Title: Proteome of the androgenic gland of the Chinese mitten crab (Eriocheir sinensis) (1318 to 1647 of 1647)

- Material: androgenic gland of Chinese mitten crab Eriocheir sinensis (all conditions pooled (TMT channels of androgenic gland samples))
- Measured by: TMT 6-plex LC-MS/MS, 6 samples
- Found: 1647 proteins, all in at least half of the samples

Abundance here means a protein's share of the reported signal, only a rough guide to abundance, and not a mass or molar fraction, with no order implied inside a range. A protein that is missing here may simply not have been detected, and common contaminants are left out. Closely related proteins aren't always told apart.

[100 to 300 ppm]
- ABHD17C (Protein ABHD17C) from Gallus gallus
- acdh-6 (Probable acyl-CoA dehydrogenase 6) from Caenorhabditis elegans
- ACO1 (Cytoplasmic aconitate hydratase) from Homo sapiens
- arm (Armadillo segment polarity protein) from Drosophila melanogaster
- Ascc2 (Activating signal cointegrator 1 complex subunit 2) from Mus musculus
- Atp6v0a1 (V-type proton ATPase 116 kDa subunit a isoform 1) from Mus musculus
- Bx42 (Puff-specific protein Bx42) from Drosophila melanogaster
- CAD (CAD protein) from Squalus acanthias
- CCG018550.1
- CCG023238.1 (ATP synthase subunit beta, mitochondrial) from Hemicentrotus pulcherrimus
- CCG046074.1
- CCG051194.1 (NADH dehydrogenase)
- CCG051195.1 (Probable isocitrate dehydrogenase)
- CCG070137.1 (cinnamoyl-CoA reductase 1-like)
- CCG082672.1
- CCG082794.1 (Four-domain proteases inhibitor) from Melithaea caledonica
- Cctgamma (T-complex protein 1 subunit gamma) from Drosophila melanogaster
- Cenpe (Centromere-associated protein E) from Mus musculus
- CENPK (Centromere protein K) from Gallus gallus
- CG7872 (DnaJ homolog subfamily C member 25 homolog) from Drosophila melanogaster
- CHD4 (Chromodomain-helicase-DNA-binding protein 4) from Homo sapiens
- CLPTM1 (Cleft lip and palate transmembrane protein 1) from Homo sapiens
- CORO6 (Coronin-6) from Homo sapiens
- Cpsf100 (Probable cleavage and polyadenylation specificity factor subunit 2) from Drosophila melanogaster
- csnk2b (Casein kinase II subunit beta) from Danio rerio
- ddx20 (Probable ATP-dependent RNA helicase DDX20) from Danio rerio
- DPYS (Dihydropyrimidinase) from Homo sapiens
- eIF3-S7 (Eukaryotic translation initiation factor 3 subunit D) from Anopheles gambiae
- eif3a (Eukaryotic translation initiation factor 3 subunit A) from Xenopus laevis
- Eif4ebp1 (Eukaryotic translation initiation factor 4E-binding protein 1) from Mus musculus
- emc2 (ER membrane protein complex subunit 2) from Danio rerio
- ergic1 (Endoplasmic reticulum-Golgi intermediate compartment protein 1) from Danio rerio
- Exd1 (piRNA biogenesis protein EXD1) from Mus musculus
- Faxc (Failed axon connections homolog) from Rattus norvegicus
- FOCAD (Focadhesin) from Homo sapiens
- GART (Trifunctional purine biosynthetic protein adenosine-3) from Gallus gallus
- GE14456 (Protein CDV3 homolog) from Drosophila yakuba
- GOLGA6L2 (Golgin subfamily A member 6-like protein 2) from Homo sapiens
- Gopc (Golgi-associated PDZ and coiled-coil motif-containing protein) from Mus musculus
- GPHN (Gephyrin) from Homo sapiens
- Gstt4 (Glutathione S-transferase theta-4) from Mus musculus
- Hccs (Cytochrome c-type heme lyase) from Mus musculus
- Hel25E (ATP-dependent RNA helicase WM6) from Drosophila melanogaster
- IDS (Iduronate 2-sulfatase) from Homo sapiens
- immp2l (Mitochondrial inner membrane protease subunit 2) from Danio rerio
- Iswi (Chromatin-remodeling complex ATPase chain Iswi) from Drosophila melanogaster
- Kpna6 (Importin subunit alpha-7) from Mus musculus
- LMAN2 (Vesicular integral-membrane protein VIP36) from Homo sapiens
- MAN2B1 (Lysosomal alpha-mannosidase) from Macaca fascicularis
- MDN1 (Midasin) from Homo sapiens
- METTL7A (Methyltransferase-like protein 7A) from Homo sapiens
- Myof (Myoferlin) from Mus musculus
- NAA16 (N-alpha-acetyltransferase 16, NatA auxiliary subunit) from Homo sapiens
- NEB (Nebulin) from Homo sapiens
- New047030.1 (hypothetical protein)
- NHLRC2 (NHL repeat-containing protein 2) from Homo sapiens
- NIF3L1 (NIF3-like protein 1) from Homo sapiens
- NT5C2 (Cytosolic purine 5-nucleotidase) from Pongo abelii
- NUDT9 (ADP-ribose pyrophosphatase, mitochondrial) from Homo sapiens
- Nup58 (Nucleoporin p58/p45) from Mus musculus
- opa3 (Optic atrophy 3 protein homolog) from Xenopus laevis
- OSBP (Oxysterol-binding protein 1) from Homo sapiens
- pds5b-b (Sister chromatid cohesion protein PDS5 homolog B-B) from Xenopus laevis
- Pdxdc1 (Pyridoxal-dependent decarboxylase domain-containing protein 1) from Mus musculus
- pgant5 (Polypeptide N-acetylgalactosaminyltransferase 5) from Drosophila melanogaster
- Pp1alpha-96A (Serine/threonine-protein phosphatase alpha-1 isoform) from Drosophila melanogaster
- PSMA3 (Proteasome subunit alpha type-3) from Homo sapiens
- Pygm (Glycogen phosphorylase, muscle form) from Mus musculus
- RAB21 (Ras-related protein Rab-21) from Homo sapiens
- RASA1 (Ras GTPase-activating protein 1) from Homo sapiens
- Rbbp6 (E3 ubiquitin-protein ligase RBBP6) from Mus musculus
- RBKS (Ribokinase) from Homo sapiens
- ric8a (Synembryn-A) from Danio rerio
- Rnf224 (RING finger protein 224) from Mus musculus
- Roe1 (GrpE protein homolog, mitochondrial) from Drosophila melanogaster
- Rpd3 (Histone deacetylase Rpd3) from Drosophila melanogaster
- Rpn10 (26S proteasome non-ATPase regulatory subunit 4) from Drosophila melanogaster
- SEPSECS (O-phosphoseryl-tRNA(Sec) selenium transferase) from Homo sapiens
- Set (Protein SET) from Drosophila melanogaster
- SF3B2 (Splicing factor 3B subunit 2) from Homo sapiens
- SLK (STE20-like serine/threonine-protein kinase) from Homo sapiens
- SOS2 (Son of sevenless homolog 2) from Homo sapiens
- SRP72 (Signal recognition particle subunit SRP72) from Canis lupus
- Stim (Stromal interaction molecule homolog) from Drosophila melanogaster
- Tbl1xr1 (F-box-like/WD repeat-containing protein TBL1XR1) from Mus musculus
- Tubgcp3 (Gamma-tubulin complex component 3) from Mus musculus
- UFSP2 (Ufm1-specific protease 2) from Gallus gallus
- ulk3 (Serine/threonine-protein kinase ULK3) from Xenopus laevis
- unc-89 (Muscle M-line assembly protein unc-89) from Caenorhabditis elegans
- UNC45B (Protein unc-45 homolog B) from Homo sapiens
- Vps28 (Vacuolar protein sorting-associated protein 28 homolog) from Drosophila melanogaster
- Vps4a (Vacuolar protein sorting-associated protein 4A) from Rattus norvegicus
- WARS (TryptophantRNA ligase, cytoplasmic) from Pongo abelii
- Wdr89 (WD repeat-containing protein 89) from Rattus norvegicus
- Zfyve21 (Zinc finger FYVE domain-containing protein 21) from Mus musculus
- zwilch (Protein zwilch homolog) from Danio rerio

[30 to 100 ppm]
- ABCC1 (Multidrug resistance-associated protein 1) from Macaca fascicularis
- ABCC4 (Multidrug resistance-associated protein 4) from Homo sapiens
- ABCF3 (ATP-binding cassette sub-family F member 3) from Homo sapiens
- abr (Active breakpoint cluster region-related protein) from Xenopus laevis
- ACHE (Acetylcholinesterase) from Homo sapiens
- AGAP004871 (Band 7 protein AGAP004871) from Anopheles gambiae
- AGO2 (Protein argonaute-2) from Homo sapiens
- AGPAT4 (1-acyl-sn-glycerol-3-phosphate acyltransferase delta) from Homo sapiens
- aldh8a1 (Aldehyde dehydrogenase family 8 member A1) from Danio rerio
- ALG1 (Chitobiosyldiphosphodolichol beta-mannosyltransferase) from Homo sapiens
- AP2M1 (AP-2 complex subunit mu) from Gallus gallus
- AP3B2 (AP-3 complex subunit beta-2) from Homo sapiens
- Ap3d1 (AP-3 complex subunit delta-1) from Mus musculus
- aPKC (Atypical protein kinase C) from Drosophila melanogaster
- Aprt (Adenine phosphoribosyltransferase) from Drosophila pseudoobscura
- Arpc1a (Actin-related protein 23 complex subunit 1A) from Mus musculus
- Arrdc3 (Arrestin domain-containing protein 3) from Mus musculus
- ATG7 (Ubiquitin-like modifier-activating enzyme ATG7) from Homo sapiens
- atp-2 (ATP synthase subunit beta, mitochondrial) from Caenorhabditis elegans
- ATXN2L (Ataxin-2-like protein) from Homo sapiens
- Babam1 (BRISC and BRCA1-A complex member 1) from Rattus norvegicus
- BCAP31 (B-cell receptor-associated protein 31) from Pongo abelii
- beta-PheRS (PhenylalaninetRNA ligase beta subunit) from Drosophila melanogaster
- BLVRB (Flavin reductase (NADPH)) from Homo sapiens
- Bnip1 (Vesicle transport protein SEC20) from Mus musculus
- btf3l4 (Transcription factor BTF3 homolog 4) from Danio rerio
- Btrc (F-box/WD repeat-containing protein 1A) from Mus musculus
- Ca13 (Carbonic anhydrase 13) from Mus musculus
- cak1-1 (Casein kinase I) from Dictyostelium discoideum
- CBG06643 (L-2-hydroxyglutarate dehydrogenase, mitochondrial) from Caenorhabditis briggsae
- Ccdc25 (Coiled-coil domain-containing protein 25) from Mus musculus
- Ccdc86 (Coiled-coil domain-containing protein 86) from Rattus norvegicus
- CCG002836.1 (melanotransferrin)
- CCG003763.1
- CCG005982.1
- CCG008772.1 (Gastrula zinc finger protein XlCGF52.1) from Xenopus laevis
- CCG008845.1
- CCG011761.1
- CCG014010.1
- CCG029015.1 (NADH dehydrogenase)
- CCG048213.1 (NADH dehydrogenase)
- CCG050800.1 (26S protease regulatory subunit 8) from Manduca sexta
- CCG066592.1 (paramyosin, putative)
- CCG068171.1 (uncharacterized protein LOC106457465)
- CCG070023.1 (WD repeat-containing protein mio-A) from Xenopus laevis
- CCG070621.1
- CCG074202.1 (V-type proton ATPase subunit C) from Manduca sexta
- CCG075903.1
- CCG076817.1 (6-phosphofructo-2-kinase/fructose-2,6-bisphosphatase) from Lithobates catesbeiana
- CCG080806.1 (GMP synthase)
- CCG083096.1 (Glutamine synthetase) from Panulirus argus
- CG7280 (Probable sulfite oxidase, mitochondrial) from Drosophila melanogaster
- Chm (Rab proteins geranylgeranyltransferase component A 1) from Rattus norvegicus
- chmp1a (Charged multivesicular body protein 1a) from Xenopus laevis
- chmp2a (Charged multivesicular body protein 2a) from Xenopus tropicalis
- Clpp (ATP-dependent Clp protease proteolytic subunit, mitochondrial) from Mus musculus
- COL1A1 (Collagen alpha-1(I) chain) from Toxodon sp.
- COL4A3BP (Collagen type IV alpha-3-binding protein) from Cricetulus griseus
- cpt2 (Carnitine O-palmitoyltransferase 2, mitochondrial) from Danio rerio
- DCTN1 (Dynactin subunit 1) from Homo sapiens
- DDAH1 (N(G),N(G)-dimethylarginine dimethylaminohydrolase 1) from Homo sapiens
- ddi2 (Protein DDI1 homolog 2) from Danio rerio
- DDX23 (Probable ATP-dependent RNA helicase DDX23) from Homo sapiens
- Dhc64C (Dynein heavy chain, cytoplasmic) from Drosophila melanogaster
- DIAPH1 (Protein diaphanous homolog 1) from Homo sapiens
- DIP2 (Disco-interacting protein 2) from Drosophila melanogaster
- dlst (Dihydrolipoyllysine-residue succinyltransferase component of 2-oxoglutarate dehydrogenase complex, mitochondrial) from Takifugu rubripes
- DNAJC13 (DnaJ homolog subfamily C member 13) from Homo sapiens
- Dph5 (Diphthine methyl ester synthase) from Mus musculus
- Dtd2 (Probable D-tyrosyl-tRNA(Tyr) deacylase 2) from Mus musculus
- dupd1 (Dual specificity phosphatase DUPD1) from Danio rerio
- Dync1h1 (Cytoplasmic dynein 1 heavy chain 1) from Rattus norvegicus
- DYRK2 (Dual specificity tyrosine-phosphorylation-regulated kinase 2) from Gallus gallus
- EDEM2 (ER degradation-enhancing alpha-mannosidase-like protein 2) from Homo sapiens
- eif3l (Eukaryotic translation initiation factor 3 subunit L) from Xenopus tropicalis
- emc4 (ER membrane protein complex subunit 4) from Xenopus tropicalis
- EXD3 (Exonuclease mut-7 homolog) from Homo sapiens
- FAM136A (Protein FAM136A) from Homo sapiens
- fam188a (Protein FAM188A) from Danio rerio
- flad1 (FAD synthase) from Xenopus laevis
- FNTB (Protein farnesyltransferase subunit beta) from Homo sapiens
- for (cGMP-dependent protein kinase, isozyme 2 forms cD5/T2) from Drosophila melanogaster
- Fur2 (Furin-like protease 2) from Drosophila melanogaster
- Galk2 (N-acetylgalactosamine kinase) from Rattus norvegicus
- Gclm (Glutamatecysteine ligase regulatory subunit) from Rattus norvegicus
- GI19116 (Ribosome biogenesis protein BOP1 homolog) from Drosophila mojavensis
- GMPR2 (GMP reductase 2) from Homo sapiens
- HCFC1 (Host cell factor 1) from Homo sapiens
- HEATR6 (HEAT repeat-containing protein 6) from Homo sapiens
- HIBADH (3-hydroxyisobutyrate dehydrogenase, mitochondrial) from Homo sapiens
- HMGCS-1 (Hydroxymethylglutaryl-CoA synthase 1) from Blattella germanica
- HMMR (Hyaluronan mediated motility receptor) from Homo sapiens
- ilvbl (Acetolactate synthase-like protein) from Danio rerio
- IPO7 (Importin-7) from Homo sapiens
- Ivns1abp (Influenza virus NS1A-binding protein homolog) from Mus musculus
- Kat8 (Histone acetyltransferase KAT8) from Mus musculus
- Kdelc1 (KDEL motif-containing protein 1) from Mus musculus
- Khk (Ketohexokinase) from Mus musculus
- KIF2A (Kinesin-like protein KIF2A) from Gallus gallus
- Kr-h2 (Krueppel homolog 2) from Drosophila melanogaster
- Lancl3 (LanC-like protein 3) from Mus musculus
- LAP3 (Cytosol aminopeptidase) from Homo sapiens
- LARP4 (La-related protein 4) from Homo sapiens
- Leng9 (Leukocyte receptor cluster member 9) from Mus musculus
- Lpcat2 (Lysophosphatidylcholine acyltransferase 2) from Mus musculus
- mael (Protein maelstrom homolog) from Culex quinquefasciatus
- Man2a2 (Alpha-mannosidase 2x) from Mus musculus
- MARC1 (Mitochondrial amidoxime-reducing component 1) from Homo sapiens
- Megf6 (Multiple epidermal growth factor-like domains protein 6) from Mus musculus
- Metap2 (Methionine aminopeptidase 2) from Rattus norvegicus
- Miro (Mitochondrial Rho GTPase) from Drosophila melanogaster
- Mogs (Mannosyl-oligosaccharide glucosidase) from Mus musculus
- Mpi (Mannose-6-phosphate isomerase) from Rattus norvegicus
- MROH1 (Maestro heat-like repeat-containing protein family member 1) from Homo sapiens
- MUC19 (Mucin-19) from Homo sapiens
- Myo18a (Unconventional myosin-XVIIIa) from Mus musculus
- N4BP2L1 (NEDD4-binding protein 2-like 1) from Homo sapiens
- NACA (Nascent polypeptide-associated complex subunit alpha, muscle-specific form) from Homo sapiens
- Nampt (Nicotinamide phosphoribosyltransferase) from Mus musculus
- ncapg2 (Condensin-2 complex subunit G2) from Xenopus laevis
- New000351.1
- ngly1 (Peptide-N(4)-(N-acetyl-beta-glucosaminyl)asparagine amidase) from Danio rerio
- NKRF (NF-kappa-B-repressing factor) from Homo sapiens
- Nudcd1 (NudC domain-containing protein 1) from Mus musculus
- nup153 (Nuclear pore complex protein Nup153) from Xenopus laevis
- Nup62 (Nuclear pore glycoprotein p62) from Rattus norvegicus
- Ogt (UDP-N-acetylglucosaminepeptide N-acetylglucosaminyltransferase 110 kDa subunit) from Mus musculus
- OPA1 (Dynamin-like 120 kDa protein, mitochondrial) from Gallus gallus
- ost-1 from Caenorhabditis elegans
- otu (Protein ovarian tumor locus) from Drosophila melanogaster
- PFDN4 (Prefoldin subunit 4) from Homo sapiens
- pik3r1-a (Phosphatidylinositol 3-kinase regulatory subunit alpha) from Xenopus laevis
- PPP1CC (Serine/threonine-protein phosphatase PP1-gamma catalytic subunit) from Homo sapiens
- PPP2R3A (Serine/threonine-protein phosphatase 2A regulatory subunit B subunit alpha) from Homo sapiens
- PRMT3 (Protein arginine N-methyltransferase 3) from Homo sapiens
- PRPSAP2 (Phosphoribosyl pyrophosphate synthase-associated protein 2) from Gallus gallus
- psmc3ip (Homologous-pairing protein 2 homolog) from Xenopus laevis
- Ptpn23 (Tyrosine-protein phosphatase non-receptor type 23) from Rattus norvegicus
- Pym (Partner of Y14 and mago) from Bombyx mori
- pyx (Transient receptor potential channel pyrexia) from Drosophila melanogaster
- Qpct (Glutaminyl-peptide cyclotransferase) from Mus musculus
- r (CAD protein) from Drosophila melanogaster
- rab4b (Ras-related protein Rab-4B) from Danio rerio
- Rac1 (Ras-related protein Rac1) from Drosophila melanogaster
- Rbm12 (RNA-binding protein 12) from Mus musculus
- RBM34 (RNA-binding protein 34) from Homo sapiens
- RDH11 (Retinol dehydrogenase 11) from Homo sapiens
- RECQL (ATP-dependent DNA helicase Q1) from Homo sapiens
- Rfc2 (Replication factor C subunit 2) from Rattus norvegicus
- RFK (Riboflavin kinase) from Homo sapiens
- RhoGAPp190 (Rho GTPase-activating protein 190) from Drosophila melanogaster
- RPS15 (40S ribosomal protein S15) from Gallus gallus
- Rsu1 (Ras suppressor protein 1) from Mus musculus
- Rtl1 (Retrotransposon-like protein 1) from Mus musculus
- scaffold_63140_unigene_2 (Brachyurin) from Uca pugilator
- Scpep1 (Retinoid-inducible serine carboxypeptidase) from Rattus norvegicus
- Sec3 (Exocyst complex component 1) from Drosophila melanogaster
- SEC31A (Protein transport protein Sec31A) from Gallus gallus
- Sep2 (Septin-2) from Drosophila melanogaster
- Sfxn2 (Sideroflexin-2) from Mus musculus
- sgg (Protein kinase shaggy) from Drosophila melanogaster
- shi (Dynamin) from Drosophila melanogaster
- SLC25A22 (Mitochondrial glutamate carrier 1) from Homo sapiens
- Slc4a8 (Electroneutral sodium bicarbonate exchanger 1) from Mus musculus
- SMC1A (Structural maintenance of chromosomes protein 1A) from Homo sapiens
- SMC2 (Structural maintenance of chromosomes protein 2) from Gallus gallus
- smo-1 (Small ubiquitin-related modifier) from Caenorhabditis elegans
- Snx18 (Sorting nexin-18) from Mus musculus
- SPG7 (Paraplegin) from Homo sapiens
- Sphk1 (Sphingosine kinase 1) from Rattus norvegicus
- Spt5 (Transcription elongation factor SPT5) from Drosophila melanogaster
- Srm (Spermidine synthase) from Mus musculus
- Surf4 (Surfeit locus protein 4 homolog) from Drosophila melanogaster
- TBC1D16 (TBC1 domain family member 16) from Homo sapiens
- TfIIB (Transcription initiation factor IIB) from Drosophila melanogaster
- Thsd4 (Thrombospondin type-1 domain-containing protein 4) from Mus musculus
- TKFC (Triokinase/FMN cyclase) from Homo sapiens
- tlk2 (Serine/threonine-protein kinase tousled-like 2) from Xenopus tropicalis
- Tmem245 (Transmembrane protein 245) from Rattus norvegicus
- tmem38b-b (Trimeric intracellular cation channel type B-B) from Xenopus laevis
- Tmprss6 (Transmembrane protease serine 6) from Mus musculus
- to (Protein takeout) from Drosophila melanogaster
- TOP1 (DNA topoisomerase 1) from Homo sapiens
- trc (Serine/threonine-protein kinase tricorner) from Drosophila melanogaster
- TRIP4 (Activating signal cointegrator 1) from Homo sapiens
- Tsg101 (Tumor susceptibility gene 101 protein) from Rattus norvegicus
- TTC27 (Tetratricopeptide repeat protein 27) from Gallus gallus
- Txnl4a (Thioredoxin-like protein 4A) from Mus musculus
- uba3 (NEDD8-activating enzyme E1 catalytic subunit) from Danio rerio
- UBQLN1 (Ubiquilin-1) from Pongo abelii
- UBR4 (E3 ubiquitin-protein ligase UBR4) from Homo sapiens
- Uckl1 (Uridine-cytidine kinase-like 1) from Mus musculus
- vac14 (Protein VAC14 homolog) from Xenopus laevis
- viaf (Viral IAP-associated factor homolog) from Drosophila melanogaster
- VWA8 (von Willebrand factor A domain-containing protein 8) from Homo sapiens
- XPO7 (Exportin-7) from Gallus gallus
- YARS (TyrosinetRNA ligase, cytoplasmic) from Gallus gallus
- zgc:66014 (LisH domain and HEAT repeat-containing protein KIAA1468 homolog) from Danio rerio
- zgc:77082 (4-hydroxy-2-oxoglutarate aldolase, mitochondrial) from Danio rerio
- ZNF708 (Zinc finger protein 708) from Homo sapiens
- ZNF782 (Zinc finger protein 782) from Homo sapiens

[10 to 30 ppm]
- Ars2 (Serrate RNA effector molecule homolog) from Aedes aegypti
- aurka-a (Aurora kinase A-A) from Xenopus laevis
- BARD1 (BRCA1-associated RING domain protein 1) from Homo sapiens
- BAZ1A (Bromodomain adjacent to zinc finger domain protein 1A) from Homo sapiens
- brcc3 (Lys-63-specific deubiquitinase BRCC36) from Salmo salar
- CCG034407.1 (Kinesin heavy chain) from Strongylocentrotus purpuratus
- COMMD4 (COMM domain-containing protein 4) from Homo sapiens
- ctp (Dynein light chain 1, cytoplasmic) from Drosophila melanogaster
- Cux1 (Protein CASP) from Mus musculus
- Dnajc14 (DnaJ homolog subfamily C member 14) from Mus musculus
- Dsor1 (Dual specificity mitogen-activated protein kinase kinase dSOR1) from Drosophila melanogaster
- emc3 (ER membrane protein complex subunit 3) from Danio rerio
- Farp2 (FERM, RhoGEF and pleckstrin domain-containing protein 2) from Mus musculus
- Fbxo6 (F-box only protein 6) from Rattus norvegicus
- Ipo8 (Importin-8) from Mus musculus
- Lama1 (Laminin subunit alpha-1) from Mus musculus
- NRDE2 (Protein NRDE2 homolog) from Homo sapiens
- PAK2 (Serine/threonine-protein kinase PAK 2) from Oryctolagus cuniculus
- pat-4 (Integrin-linked protein kinase homolog pat-4) from Caenorhabditis elegans
- Pdxk (Pyridoxal kinase) from Mus musculus
- Pgpep1 (Pyroglutamyl-peptidase 1) from Rattus norvegicus
- Pka-C1 (cAMP-dependent protein kinase catalytic subunit) from Drosophila melanogaster
- Pkn (Serine/threonine-protein kinase N) from Drosophila melanogaster
- plekhf2 (Pleckstrin homology domain-containing family F member 2) from Danio rerio
- Rheb (GTP-binding protein Rheb homolog) from Drosophila melanogaster
- RPRD1B (Regulation of nuclear pre-mRNA domain-containing protein 1B) from Homo sapiens
- Samm50 (Sorting and assembly machinery component 50 homolog) from Mus musculus
- Scamp1 (Secretory carrier-associated membrane protein 1) from Mus musculus
- STAU2 (Double-stranded RNA-binding protein Staufen homolog 2) from Homo sapiens
- TMED8 (Protein TMED8) from Pongo abelii
- zgc:55908 (WASH complex subunit strumpellin) from Danio rerio
- ZNF142 (Zinc finger protein 142) from Homo sapiens

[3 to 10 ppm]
- pm20d1 (Probable carboxypeptidase PM20D1)